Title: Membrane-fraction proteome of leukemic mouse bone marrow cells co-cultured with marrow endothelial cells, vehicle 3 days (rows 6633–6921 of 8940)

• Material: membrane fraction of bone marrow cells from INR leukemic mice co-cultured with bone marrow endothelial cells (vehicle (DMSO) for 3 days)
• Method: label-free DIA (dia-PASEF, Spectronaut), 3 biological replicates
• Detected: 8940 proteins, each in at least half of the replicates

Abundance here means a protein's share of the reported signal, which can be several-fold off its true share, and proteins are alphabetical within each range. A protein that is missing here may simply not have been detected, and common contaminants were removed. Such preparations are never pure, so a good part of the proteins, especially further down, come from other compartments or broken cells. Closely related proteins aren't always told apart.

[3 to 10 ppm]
{"gene": "Abca5", "description": "Cholesterol transporter ABCA5", "known location": "Golgi and lysosome"}
{"gene": "Abhd2", "description": "Monoacylglycerol lipase ABHD2", "known location": "cell membrane and cytoplasmic vesicle"}
{"gene": "Acsbg1", "description": "Long-chain-fatty-acid--CoA ligase ACSBG1", "known location": "cytoplasm and cytoplasmic vesicle"}
{"gene": "Actr8", "description": "Actin-related protein 8", "known location": "nucleus and chromosome"}
{"gene": "Acvr1b", "description": "Activin receptor type-1B", "known location": "cell membrane"}
{"gene": "Adamts4", "description": "A disintegrin and metalloproteinase with thrombospondin motifs 4", "known location": "secreted and extracellular space"}
{"gene": "Aldh3a1", "description": "Aldehyde dehydrogenase, dimeric NADP-preferring", "known location": "cytoplasm"}
{"gene": "Ankrd52", "description": "Serine/threonine-protein phosphatase 6 regulatory ankyrin repeat subunit C", "known location": ""}
{"gene": "Ap3s2", "description": "AP-3 complex subunit sigma-2", "known location": "Golgi and cytoplasmic vesicle membrane"}
{"gene": "Arhgef18", "description": "Rho guanine nucleotide exchange factor 18", "known location": "cytoplasm and cytoskeleton"}
{"gene": "Arhgef40", "description": "Rho guanine nucleotide exchange factor 40", "known location": "cytoplasm"}
{"gene": "As3mt", "description": "Arsenite methyltransferase", "known location": "cytoplasm and cytosol"}
{"gene": "Aurka", "description": "Aurora kinase A", "known location": "cytoplasm and cytoskeleton"}
{"gene": "Aurkaip1", "description": "Small ribosomal subunit protein mS38", "known location": "mitochondrion and nucleus"}
{"gene": "Bcl3", "description": "B-cell lymphoma 3 protein homolog", "known location": "nucleus and cytoplasm"}
{"gene": "Bcl7b", "description": "B-cell CLL/lymphoma 7 protein family member B", "known location": ""}
{"gene": "Bhlhe40", "description": "Class E basic helix-loop-helix protein 40", "known location": "cytoplasm and nucleus"}
{"gene": "Bin3", "description": "Bridging integrator 3", "known location": "cytoplasm and cytoskeleton"}
{"gene": "Bloc1s2", "description": "Biogenesis of lysosome-related organelles complex 1 subunit 2", "known location": "cytoplasm and cytoskeleton"}
{"gene": "Bloc1s6", "description": "Biogenesis of lysosome-related organelles complex 1 subunit 6", "known location": "cytoplasm and membrane"}
{"gene": "Bmi1", "description": "Polycomb complex protein BMI-1", "known location": "nucleus and cytoplasm"}
{"gene": "Borcs8", "description": "BLOC-1-related complex subunit 8", "known location": "lysosome"}
{"gene": "Brca1", "description": "Breast cancer type 1 susceptibility protein homolog", "known location": "nucleus and chromosome"}
{"gene": "C1qb", "description": "Complement C1q subcomponent subunit B", "known location": "secreted and cell surface"}
{"gene": "Camk1", "description": "Calcium/calmodulin-dependent protein kinase type 1", "known location": "cytoplasm and nucleus"}
{"gene": "Camk2a", "description": "Calcium/calmodulin-dependent protein kinase type II subunit alpha", "known location": "cytoplasm and synapse"}
{"gene": "Card11", "description": "Caspase recruitment domain-containing protein 11", "known location": "cytoplasm and membrane raft"}
{"gene": "Cbfa2t3", "description": "Protein CBFA2T3", "known location": "nucleus and nucleolus"}
{"gene": "Cbx4", "description": "E3 SUMO-protein ligase CBX4", "known location": "nucleus"}
{"gene": "Cd200r4", "description": "Cell surface glycoprotein CD200 receptor 4", "known location": "membrane"}
{"gene": "Cd300lb", "description": "CMRF35-like molecule 7", "known location": "cell membrane"}
{"gene": "Cdan1", "description": "Codanin-1", "known location": "cytoplasm and nucleus"}
{"gene": "Cdk10", "description": "Cyclin-dependent kinase 10", "known location": "cytoplasm and cytoskeleton"}
{"gene": "Cdk16", "description": "Cyclin-dependent kinase 16", "known location": "cytoplasm and cytoplasmic vesicle"}
{"gene": "Cebpb", "description": "CCAAT/enhancer-binding protein beta", "known location": "nucleus and cytoplasm"}
{"gene": "Cep135", "description": "Centrosomal protein of 135 kDa", "known location": "cytoplasm and cytoskeleton"}
{"gene": "Cgas", "description": "Cyclic GMP-AMP synthase", "known location": "nucleus and chromosome"}
{"gene": "Chmp5", "description": "Charged multivesicular body protein 5", "known location": "cytoplasm and cytosol"}
{"gene": "Clasrp", "description": "CLK4-associating serine/arginine rich protein", "known location": "nucleus and nucleoplasm"}
{"gene": "Clk1", "description": "Dual specificity protein kinase CLK1", "known location": "nucleus"}
{"gene": "Cmtm4", "description": "CKLF-like MARVEL transmembrane domain-containing protein 4", "known location": "membrane"}
{"gene": "Cnst", "description": "Consortin", "known location": "cell membrane and Golgi"}
{"gene": "Cntln", "description": "Centlein", "known location": "cytoplasm and cytoskeleton"}
{"gene": "Coq10b", "description": "Coenzyme Q-binding protein COQ10 homolog B, mitochondrial", "known location": "mitochondrion"}
{"gene": "Cpap", "description": "Centrosomal P4.1-associated protein", "known location": "cytoplasm and cytoskeleton"}
{"gene": "Cpeb4", "description": "Cytoplasmic polyadenylation element-binding protein 4", "known location": "cytoplasm and cell projection"}
{"gene": "Cracr2b", "description": "EF-hand calcium-binding domain-containing protein 4A", "known location": ""}
{"gene": "Cramp1", "description": "Protein cramped-like", "known location": "nucleus"}
{"gene": "Crip2", "description": "Cysteine-rich protein 2", "known location": ""}
{"gene": "Crocc", "description": "Rootletin", "known location": "cytoplasm and cytoskeleton"}
{"gene": "Csgalnact1", "description": "Chondroitin sulfate N-acetylgalactosaminyltransferase 1", "known location": "Golgi"}
{"gene": "Csnk1g1", "description": "Casein kinase I isoform gamma-1", "known location": "cytoplasm"}
{"gene": "Ctif", "description": "CBP80/20-dependent translation initiation factor", "known location": "cytoplasm and perinuclear region"}
{"gene": "Ctu1", "description": "Cytoplasmic tRNA 2-thiolation protein 1", "known location": "cytoplasm"}
{"gene": "Cyp1b1", "description": "Cytochrome P450 1B1", "known location": "endoplasmic reticulum and microsome membrane"}
{"gene": "Cysltr1", "description": "Cysteinyl leukotriene receptor 1", "known location": "cell membrane"}
{"gene": "Dcp1b", "description": "mRNA-decapping enzyme 1B", "known location": "cytoplasm and nucleus"}
{"gene": "Ddb2", "description": "DNA damage-binding protein 2", "known location": "nucleus and chromosome"}
{"gene": "Ddx11", "description": "ATP-dependent DNA helicase DDX11", "known location": "nucleus and nucleolus"}
{"gene": "Dennd5b", "description": "DENN domain-containing protein 5B", "known location": "membrane"}
{"gene": "Dffb", "description": "DNA fragmentation factor subunit beta", "known location": "cytoplasm and nucleus"}
{"gene": "Dgcr2", "description": "Integral membrane protein DGCR2/IDD", "known location": "membrane"}
{"gene": "Dhx57", "description": "Putative ATP-dependent RNA helicase DHX57", "known location": ""}
{"gene": "Dock4", "description": "Dedicator of cytokinesis protein 4", "known location": "cell membrane and cytoplasm"}
{"gene": "Dohh", "description": "Deoxyhypusine hydroxylase", "known location": ""}
{"gene": "Dop1a", "description": "Protein DOP1A", "known location": "Golgi"}
{"gene": "Dph2", "description": "2-(3-amino-3-carboxypropyl)histidine synthase subunit 2", "known location": ""}
{"gene": "Dph6", "description": "Diphthine--ammonia ligase", "known location": ""}
{"gene": "Ebag9", "description": "Receptor-binding cancer antigen expressed on SiSo cells", "known location": "Golgi"}
{"gene": "Elapor2", "description": "Endosome/lysosome-associated apoptosis and autophagy regulator family member 2", "known location": "cell membrane"}
{"gene": "Elp5", "description": "Elongator complex protein 5", "known location": "nucleus and cytoplasm"}
{"gene": "Ep400", "description": "E1A-binding protein p400", "known location": "nucleus"}
{"gene": "Esf1", "description": "ESF1 homolog", "known location": "nucleus and nucleolus"}
{"gene": "F8", "description": "Coagulation factor VIII", "known location": "secreted and extracellular space"}
{"gene": "Fads6", "description": "Fatty acid desaturase 6", "known location": "membrane"}
{"gene": "Fam114a1", "description": "Protein Noxp20", "known location": "cytoplasm"}
{"gene": "Fam118a", "description": "Protein FAM118A", "known location": "membrane"}
{"gene": "Fam76a", "description": "Protein FAM76A", "known location": ""}
{"gene": "Farp2", "description": "FERM, ARHGEF and pleckstrin domain-containing protein 2", "known location": ""}
{"gene": "Fbrs", "description": "Probable fibrosin-1", "known location": ""}
{"gene": "Fgd4", "description": "FYVE, RhoGEF and PH domain-containing protein 4", "known location": "cytoplasm and cytoskeleton"}
{"gene": "Fgd5", "description": "FYVE, RhoGEF and PH domain-containing protein 5", "known location": "cytoplasm and cytoskeleton"}
{"gene": "Ficd", "description": "Protein adenylyltransferase FICD", "known location": "endoplasmic reticulum"}
{"gene": "Fmo5", "description": "Flavin-containing monooxygenase 5", "known location": "microsome membrane and endoplasmic reticulum"}
{"gene": "Fnip2", "description": "Folliculin-interacting protein 2", "known location": "lysosome and cytoplasm"}
{"gene": "Frk", "description": "Tyrosine-protein kinase FRK", "known location": "cytoplasm and nucleus"}
{"gene": "Frs2", "description": "Fibroblast growth factor receptor substrate 2", "known location": "membrane"}
{"gene": "Fyttd1", "description": "UAP56-interacting factor", "known location": "nucleus and nucleoplasm"}
{"gene": "Galm", "description": "Galactose mutarotase", "known location": "cytoplasm"}
{"gene": "Galnt3", "description": "Polypeptide N-acetylgalactosaminyltransferase 3", "known location": "Golgi"}
{"gene": "Gamt", "description": "Guanidinoacetate N-methyltransferase", "known location": "cell projection and microvillus"}
{"gene": "Gas2l3", "description": "GAS2-like protein 3", "known location": "cytoplasm and cytoskeleton"}
{"gene": "Gcfc2", "description": "Intron Large complex component GCFC2", "known location": "nucleus and nucleoplasm"}
{"gene": "Gemin2", "description": "Gem-associated protein 2", "known location": "nucleus and gem"}
{"gene": "Ggps1", "description": "Geranylgeranyl pyrophosphate synthase", "known location": "cytoplasm and perinuclear region"}
{"gene": "Gmnn", "description": "Geminin", "known location": "cytoplasm and nucleus"}
{"gene": "Gpatch8", "description": "G patch domain-containing protein 8", "known location": ""}
{"gene": "Gpr84", "description": "G-protein coupled receptor 84", "known location": "cell membrane"}
{"gene": "Gpsm1", "description": "G-protein-signaling modulator 1", "known location": "cytoplasm and cytosol"}
{"gene": "Gstm6", "description": "Glutathione S-transferase Mu 6", "known location": "cytoplasm"}
{"gene": "Gstt3", "description": "Glutathione S-transferase theta-3", "known location": "cytoplasm"}
{"gene": "Gtpbp2", "description": "GTP-binding protein 2", "known location": ""}
{"gene": "Haus7", "description": "HAUS augmin-like complex subunit 7", "known location": "cytoplasm and cytoskeleton"}
{"gene": "Hmbox1", "description": "Homeobox-containing protein 1", "known location": "nucleus and cytoplasm"}
{"gene": "Hmg20a", "description": "High mobility group protein 20A", "known location": "nucleus"}
{"gene": "Hps3", "description": "BLOC-2 complex member HPS3", "known location": "cytoplasm and cytosol"}
{"gene": "Hyal1", "description": "Hyaluronidase-1", "known location": "secreted and lysosome"}
{"gene": "Ier3", "description": "Radiation-inducible immediate-early gene IEX-1", "known location": "membrane"}
{"gene": "Il1r1", "description": "Interleukin-1 receptor type 1", "known location": "membrane and cell membrane"}
{"gene": "Ilrun", "description": "Protein ILRUN", "known location": "cytoplasm and nucleus"}
{"gene": "Immp1l", "description": "Mitochondrial inner membrane protease subunit 1", "known location": "mitochondrion"}
{"gene": "Ipmk", "description": "Inositol polyphosphate multikinase", "known location": "nucleus"}
{"gene": "Iqcb1", "description": "IQ calmodulin-binding motif-containing protein 1", "known location": "cytoplasm and cytoskeleton"}
{"gene": "Irf5", "description": "Interferon regulatory factor 5", "known location": "cytoplasm and nucleus"}
{"gene": "Isg20l2", "description": "Interferon-stimulated 20 kDa exonuclease-like 2", "known location": "nucleus and nucleolus"}
{"gene": "Itpripl1", "description": "Inositol 1,4,5-trisphosphate receptor-interacting protein-like 1", "known location": "cell membrane"}
{"gene": "Itpripl2", "description": "Inositol 1,4,5-trisphosphate receptor-interacting protein-like 2", "known location": "membrane"}
{"gene": "Jund", "description": "Transcription factor JunD", "known location": "nucleus"}
{"gene": "Kcna3", "description": "Potassium voltage-gated channel subfamily A member 3", "known location": "cell membrane"}
{"gene": "Kdm7a", "description": "Lysine-specific demethylase 7A", "known location": "nucleus"}
{"gene": "Kif14", "description": "Kinesin-like protein KIF14", "known location": "nucleus and cytoplasm"}
{"gene": "Kif20b", "description": "Kinesin-like protein KIF20B", "known location": "nucleus and cytoplasm"}
{"gene": "Klhl1", "description": "Kelch-like protein 1", "known location": "cytoplasm and cytoskeleton"}
{"gene": "Klhl22", "description": "Kelch-like protein 22", "known location": "cytoplasm and cytosol"}
{"gene": "Kmo", "description": "Kynurenine 3-monooxygenase", "known location": "mitochondrion"}
{"gene": "Ksr1", "description": "Kinase suppressor of Ras 1", "known location": "cytoplasm and membrane"}
{"gene": "Lacc1", "description": "Purine nucleoside phosphorylase LACC1", "known location": "cytoplasm and nucleus"}
{"gene": "Ldlrap1", "description": "Low density lipoprotein receptor adapter protein 1", "known location": "cytoplasm"}
{"gene": "Leo1", "description": "RNA polymerase-associated protein LEO1", "known location": "nucleus"}
{"gene": "Lipt2", "description": "Octanoyl-[acyl-carrier-protein]:protein N-octanoyltransferase LIPT2, mitochondrial", "known location": "mitochondrion"}
{"gene": "Lpar5", "description": "Lysophosphatidic acid receptor 5", "known location": "cell membrane"}
{"gene": "Lsm10", "description": "U7 snRNA-associated Sm-like protein LSm10", "known location": "nucleus"}
{"gene": "Lsm14b", "description": "Protein LSM14 homolog B", "known location": "cytoplasm and cytoplasmic ribonucleoprotein granule"}
{"gene": "Lyrm1", "description": "LYR motif-containing protein 1", "known location": ""}
{"gene": "Lyz1", "description": "Lysozyme C-1", "known location": "secreted"}
{"gene": "Magi3", "description": "Membrane-associated guanylate kinase, WW and PDZ domain-containing protein 3", "known location": "cell membrane and cell junction"}
{"gene": "Map4k5", "description": "Mitogen-activated protein kinase kinase kinase kinase 5", "known location": "cytoplasm"}
{"gene": "Mapk7", "description": "Mitogen-activated protein kinase 7", "known location": "cytoplasm and nucleus"}
{"gene": "Mbp", "description": "Myelin basic protein", "known location": "myelin membrane and cytoplasm"}
{"gene": "Mdfic", "description": "MyoD family inhibitor domain-containing protein", "known location": "cytoplasm and secreted"}
{"gene": "Med11", "description": "Mediator of RNA polymerase II transcription subunit 11", "known location": "nucleus"}
{"gene": "Med22", "description": "Mediator of RNA polymerase II transcription subunit 22", "known location": "nucleus"}
{"gene": "Med8", "description": "Mediator of RNA polymerase II transcription subunit 8", "known location": "nucleus"}
{"gene": "Melk", "description": "Maternal embryonic leucine zipper kinase", "known location": "cell membrane"}
{"gene": "Mfsd14b", "description": "Hippocampus abundant transcript-like protein 1", "known location": "membrane"}
{"gene": "Mib2", "description": "E3 ubiquitin-protein ligase MIB2", "known location": "cytoplasm and endosome"}
{"gene": "Mid1ip1", "description": "Mid1-interacting protein 1", "known location": "nucleus and cytoplasm"}
{"gene": "Mis12", "description": "Protein MIS12 homolog", "known location": "chromosome and centromere"}
{"gene": "Msl2", "description": "E3 ubiquitin-protein ligase MSL2", "known location": "nucleus and chromosome"}
{"gene": "Mthfs", "description": "5-formyltetrahydrofolate cyclo-ligase", "known location": "cytoplasm"}
{"gene": "Nab1", "description": "NGFI-A-binding protein 1", "known location": "nucleus"}
{"gene": "Naf1", "description": "H/ACA ribonucleoprotein complex non-core subunit NAF1", "known location": "cytoplasm and nucleus"}
{"gene": "Nccrp1", "description": "F-box only protein 50", "known location": "cytoplasm"}
{"gene": "Ndc80", "description": "Kinetochore protein NDC80 homolog", "known location": "nucleus and chromosome"}
{"gene": "Nek7", "description": "Serine/threonine-protein kinase Nek7", "known location": "nucleus and cytoplasm"}
{"gene": "Nfe2l2", "description": "Nuclear factor erythroid 2-related factor 2", "known location": "cytoplasm and cytosol"}
{"gene": "Nlrc4", "description": "NLR family CARD domain-containing protein 4", "known location": "cytoplasm and cytosol"}
{"gene": "Nod1", "description": "Nucleotide-binding oligomerization domain-containing protein 1", "known location": "cell membrane and apical cell membrane"}
{"gene": "Nol7", "description": "U3 small nucleolar RNA-associated protein NOL7", "known location": "nucleus and nucleolus"}
{"gene": "Nostrin", "description": "Nostrin", "known location": "cell membrane and cytoplasmic vesicle"}
{"gene": "Nsa2", "description": "Ribosome biogenesis protein NSA2 homolog", "known location": "nucleus and nucleolus"}
{"gene": "Nsmaf", "description": "Protein FAN", "known location": ""}
{"gene": "Nsmce3", "description": "Non-structural maintenance of chromosomes element 3 homolog", "known location": "cytoplasm and nucleus"}
{"gene": "Nsun6", "description": "tRNA (cytosine(72)-C(5))-methyltransferase NSUN6", "known location": "cytoplasm"}
{"gene": "Nudt1", "description": "Oxidized purine nucleoside triphosphate hydrolase", "known location": "cytoplasm and nucleus"}
{"gene": "Nudt18", "description": "8-oxo-dGDP phosphatase NUDT18", "known location": ""}
{"gene": "Oaf", "description": "Out at first protein homolog", "known location": ""}
{"gene": "Orc3", "description": "Origin recognition complex subunit 3", "known location": "nucleus and chromosome"}
{"gene": "P2ry2", "description": "P2Y purinoceptor 2", "known location": "cell membrane"}
{"gene": "Padi4", "description": "Protein-arginine deiminase type-4", "known location": "cytoplasm and nucleus"}
{"gene": "Paqr7", "description": "Membrane progestin receptor alpha", "known location": "cell membrane"}
{"gene": "Pask", "description": "PAS domain-containing serine/threonine-protein kinase", "known location": "cytoplasm and nucleus"}
{"gene": "Pcgf5", "description": "Polycomb group RING finger protein 5", "known location": "nucleus and nucleoplasm"}
{"gene": "Pdk2", "description": "[Pyruvate dehydrogenase (acetyl-transferring)] kinase isozyme 2, mitochondrial", "known location": "mitochondrion"}
{"gene": "Pfdn1", "description": "Prefoldin subunit 1", "known location": ""}
{"gene": "Pfdn5", "description": "Prefoldin subunit 5", "known location": "nucleus"}
{"gene": "Phax", "description": "Phosphorylated adapter RNA export protein", "known location": "nucleus and nucleoplasm"}
{"gene": "Phrf1", "description": "PHD and RING finger domain-containing protein 1", "known location": ""}
{"gene": "Piga", "description": "Phosphatidylinositol N-acetylglucosaminyltransferase subunit A", "known location": "endoplasmic reticulum"}
{"gene": "Pigh", "description": "Phosphatidylinositol N-acetylglucosaminyltransferase subunit H", "known location": "cytoplasm"}
{"gene": "Pigm", "description": "GPI alpha-1,4-mannosyltransferase I, catalytic subunit", "known location": "endoplasmic reticulum"}
{"gene": "Pik3cb", "description": "Phosphatidylinositol 4,5-bisphosphate 3-kinase catalytic subunit beta isoform", "known location": "cytoplasm and nucleus"}
{"gene": "Pik3r6", "description": "Phosphoinositide 3-kinase regulatory subunit 6", "known location": "cytoplasm and cell membrane"}
{"gene": "Pkp2", "description": "Plakophilin-2", "known location": "nucleus and cell junction"}
{"gene": "Pla2g12a", "description": "Group XIIA secretory phospholipase A2", "known location": "secreted and cytoplasm"}
{"gene": "Pld2", "description": "Phospholipase D2", "known location": "cell membrane"}
{"gene": "Poc1b", "description": "POC1 centriolar protein homolog B", "known location": "cytoplasm and cytoskeleton"}
{"gene": "Pold4", "description": "DNA polymerase delta subunit 4", "known location": "nucleus"}
{"gene": "Pop7", "description": "Ribonuclease P protein subunit p20", "known location": "nucleus and nucleolus"}
{"gene": "Ppm1k", "description": "Protein phosphatase Mn(2+)-dependent 1K", "known location": "mitochondrion"}
{"gene": "Prpf39", "description": "Pre-mRNA-processing factor 39", "known location": "nucleus"}
{"gene": "Prrg2", "description": "Transmembrane gamma-carboxyglutamic acid protein 2", "known location": "cell membrane"}
{"gene": "Pstpip2", "description": "Proline-serine-threonine phosphatase-interacting protein 2", "known location": "cytoplasm and membrane"}
{"gene": "Ptgds", "description": "Prostaglandin-H2 D-isomerase", "known location": "rough endoplasmic reticulum and nucleus"}
{"gene": "Ptpn14", "description": "Tyrosine-protein phosphatase non-receptor type 14", "known location": "cytoplasm and cytoskeleton"}
{"gene": "Ptpn22", "description": "Tyrosine-protein phosphatase non-receptor type 22", "known location": "cytoplasm"}
{"gene": "Ptprd", "description": "Receptor-type tyrosine-protein phosphatase delta", "known location": "membrane"}
{"gene": "R3hcc1", "description": "R3H and coiled-coil domain-containing protein 1", "known location": ""}
{"gene": "R3hdm2", "description": "R3H domain-containing protein 2", "known location": "nucleus"}
{"gene": "Rad54b", "description": "DNA repair and recombination protein RAD54B", "known location": "nucleus"}
{"gene": "Rad9a", "description": "Cell cycle checkpoint control protein RAD9A", "known location": "nucleus"}
{"gene": "Rbfox2", "description": "RNA binding protein fox-1 homolog 2", "known location": "nucleus and cytoplasm"}
{"gene": "Rc3h1", "description": "Roquin-1", "known location": "cytoplasm and p-body"}
{"gene": "Rcor3", "description": "REST corepressor 3", "known location": "nucleus"}
{"gene": "Rexo1", "description": "RNA exonuclease 1 homolog", "known location": "nucleus"}
{"gene": "Rfx7", "description": "DNA-binding protein RFX7", "known location": "nucleus"}
{"gene": "Rhbdd1", "description": "Rhomboid-related protein 4", "known location": "endoplasmic reticulum and mitochondrion"}
{"gene": "Rin1", "description": "Ras and Rab interactor 1", "known location": "cytoplasm and membrane"}
{"gene": "Riok2", "description": "Serine/threonine-protein kinase RIO2", "known location": "cytoplasm"}
{"gene": "Rnf139", "description": "E3 ubiquitin-protein ligase RNF139", "known location": "endoplasmic reticulum"}
{"gene": "Rnf14", "description": "E3 ubiquitin-protein ligase RNF14", "known location": "cytoplasm and nucleus"}
{"gene": "Rnf167", "description": "E3 ubiquitin-protein ligase RNF167", "known location": "lysosome and endosome membrane"}
{"gene": "Rpusd2", "description": "Pseudouridylate synthase RPUSD2", "known location": ""}
{"gene": "Rrp7a", "description": "Ribosomal RNA-processing protein 7 homolog A", "known location": "nucleus and nucleolus"}
{"gene": "Rtn4r", "description": "Reticulon-4 receptor", "known location": "cell membrane and membrane raft"}
{"gene": "Scaf1", "description": "Splicing factor, arginine/serine-rich 19", "known location": "nucleus"}
{"gene": "Serac1", "description": "Protein SERAC1", "known location": "mitochondrion and endoplasmic reticulum"}
{"gene": "Serpini1", "description": "Neuroserpin", "known location": "secreted and cytoplasmic vesicle"}
{"gene": "Setd6", "description": "N-lysine methyltransferase SETD6", "known location": "nucleus"}
{"gene": "Sfxn5", "description": "Sideroflexin-5", "known location": "mitochondrion"}
{"gene": "Sgms2", "description": "Phosphatidylcholine:ceramide cholinephosphotransferase 2", "known location": "cell membrane and Golgi"}
{"gene": "Shcbp1", "description": "SHC SH2 domain-binding protein 1", "known location": "midbody and cytoplasm"}
{"gene": "She", "description": "SH2 domain-containing adapter protein E", "known location": ""}
{"gene": "Sinhcaf", "description": "SIN3-HDAC complex-associated factor", "known location": "nucleus"}
{"gene": "Sla2", "description": "Src-like-adapter 2", "known location": "cytoplasm and cell membrane"}
{"gene": "Slbp", "description": "Histone RNA hairpin-binding protein", "known location": "cytoplasm and nucleus"}
{"gene": "Slc20a2", "description": "Sodium-dependent phosphate transporter 2", "known location": "cell membrane and apical cell membrane"}
{"gene": "Slc25a26", "description": "Mitochondrial S-adenosylmethionine carrier protein", "known location": "mitochondrion"}
{"gene": "Slc25a42", "description": "Mitochondrial coenzyme A transporter SLC25A42", "known location": "mitochondrion"}
{"gene": "Slc36a4", "description": "Neutral amino acid uniporter 4", "known location": "lysosome"}
{"gene": "Slc37a2", "description": "Glucose-6-phosphate exchanger SLC37A2", "known location": "endoplasmic reticulum"}
{"gene": "Slc5a3", "description": "Sodium/myo-inositol cotransporter", "known location": "apical cell membrane and basolateral cell membrane"}
{"gene": "Slfn1", "description": "Schlafen family member 1", "known location": "cytoplasm and nucleus"}
{"gene": "Smcr8", "description": "Guanine nucleotide exchange protein SMCR8", "known location": "cytoplasm and nucleus"}
{"gene": "Smim7", "description": "Small integral membrane protein 7", "known location": "membrane"}
{"gene": "Snip1", "description": "Smad nuclear-interacting protein 1", "known location": "nucleus"}
{"gene": "Sorbs1", "description": "Sorbin and SH3 domain-containing protein 1", "known location": "cell junction and adherens junction"}
{"gene": "Sp2", "description": "Transcription factor Sp2", "known location": "nucleus"}
{"gene": "Spart", "description": "Spartin", "known location": "cytoplasm and midbody"}
{"gene": "Srebf1", "description": "Sterol regulatory element-binding protein 1", "known location": "endoplasmic reticulum and Golgi"}
{"gene": "Ss18", "description": "Protein SSXT", "known location": "nucleus"}
{"gene": "Steep1", "description": "STING ER exit protein", "known location": "cytoplasm and endoplasmic reticulum"}
{"gene": "Stk17b", "description": "Serine/threonine-protein kinase 17B", "known location": "nucleus and cell membrane"}
{"gene": "Supt20h", "description": "Transcription factor SPT20 homolog", "known location": ""}
{"gene": "Svip", "description": "Small VCP/p97-interacting protein", "known location": "membrane and smooth endoplasmic reticulum membrane"}
{"gene": "Tada1", "description": "Transcriptional adapter 1", "known location": "nucleus"}
{"gene": "Tamalin", "description": "General receptor for phosphoinositides 1-associated scaffold protein", "known location": "cytoplasm and perinuclear region"}
{"gene": "Tatdn1", "description": "Deoxyribonuclease TATDN1", "known location": "nucleus"}
{"gene": "Tcf12", "description": "Transcription factor 12", "known location": "nucleus"}
{"gene": "Tcp11l2", "description": "T-complex protein 11-like protein 2", "known location": "cytoplasm and cytoskeleton"}
{"gene": "Thg1l", "description": "Probable tRNA(His) guanylyltransferase", "known location": "cytoplasm and mitochondrion"}
{"gene": "Tmem141", "description": "Transmembrane protein 141", "known location": "membrane"}
{"gene": "Tmem184c", "description": "Transmembrane protein 184C", "known location": "membrane"}
{"gene": "Tmem185b", "description": "Transmembrane protein 185B", "known location": "membrane"}
{"gene": "Tmem39a", "description": "Transmembrane protein 39A", "known location": "endoplasmic reticulum"}
{"gene": "Tmem50a", "description": "Transmembrane protein 50A", "known location": "membrane"}
{"gene": "Tnrc18", "description": "Trinucleotide repeat-containing gene 18 protein", "known location": ""}
{"gene": "Tns2", "description": "Tensin-2", "known location": "cell junction and focal adhesion"}
{"gene": "Tpmt", "description": "Thiopurine S-methyltransferase", "known location": "cytoplasm"}
{"gene": "Tpra1", "description": "Transmembrane protein adipocyte-associated 1", "known location": "membrane"}
{"gene": "Trappc2", "description": "Trafficking protein particle complex subunit 2", "known location": "cytoplasm and perinuclear region"}
{"gene": "Trim34a", "description": "E3 ubiquitin-protein ligase TRIM34A", "known location": "cytoplasm and mitochondrion"}
{"gene": "Trip4", "description": "Activating signal cointegrator 1", "known location": "nucleus and cytoplasm"}
{"gene": "Tstd3", "description": "Thiosulfate sulfurtransferase/rhodanese-like domain-containing protein 3", "known location": ""}
{"gene": "Ttc39c", "description": "Tetratricopeptide repeat protein 39C", "known location": ""}
{"gene": "Uaca", "description": "Uveal autoantigen with coiled-coil domains and ankyrin repeats", "known location": "nucleus and cytoplasm"}
{"gene": "Uck1", "description": "Uridine-cytidine kinase 1", "known location": ""}
{"gene": "Unc5b", "description": "Netrin receptor UNC5B", "known location": "cell membrane and membrane raft"}
{"gene": "Uqcc3", "description": "Ubiquinol-cytochrome-c reductase complex assembly factor 3", "known location": "mitochondrion"}
{"gene": "Usp1", "description": "Ubiquitin carboxyl-terminal hydrolase 1", "known location": "nucleus"}
{"gene": "Usp48", "description": "Ubiquitin carboxyl-terminal hydrolase 48", "known location": "cytoplasm and nucleus"}
{"gene": "Vav2", "description": "Guanine nucleotide exchange factor VAV2", "known location": ""}
{"gene": "Vopp1", "description": "WW domain binding protein VOPP1", "known location": "cytoplasmic vesicle membrane and late endosome membrane"}
{"gene": "Wdfy1", "description": "WD repeat and FYVE domain-containing protein 1", "known location": "early endosome"}
{"gene": "Wdfy3", "description": "WD repeat and FYVE domain-containing protein 3", "known location": "nucleus and cytoplasm"}
{"gene": "Wee1", "description": "Wee1-like protein kinase", "known location": "nucleus"}
{"gene": "Wrn", "description": "Bifunctional 3'-5' exonuclease/ATP-dependent helicase WRN", "known location": "nucleus and nucleolus"}
{"gene": "Xpa", "description": "DNA repair protein complementing XP-A cells homolog", "known location": "nucleus"}
{"gene": "Xrcc5", "description": "X-ray repair cross-complementing protein 5", "known location": "nucleus and nucleolus"}
{"gene": "Yju2", "description": "Splicing factor YJU2", "known location": "nucleus"}
{"gene": "Zcchc4", "description": "rRNA N(6)-adenosine-methyltransferase ZCCHC4", "known location": "cytoplasm and nucleus"}
{"gene": "Zdhhc14", "description": "Palmitoyltransferase ZDHHC14", "known location": "endoplasmic reticulum and Golgi"}
{"gene": "Zmym3", "description": "Zinc finger MYM-type protein 3", "known location": "nucleus"}
{"gene": "Znf326", "description": "DBIRD complex subunit ZNF326", "known location": "nucleus"}
{"gene": "Znf451", "description": "E3 SUMO-protein ligase ZNF451", "known location": "nucleus and pml body"}
{"gene": "Znf511", "description": "Zinc finger protein 511", "known location": "nucleus"}
{"gene": "Znf518a", "description": "Zinc finger protein 518A", "known location": "nucleus"}
{"gene": "Znf687", "description": "Zinc finger protein 687", "known location": "cytoplasm and nucleus"}
{"gene": "Znf800", "description": "Zinc finger protein 800", "known location": "nucleus"}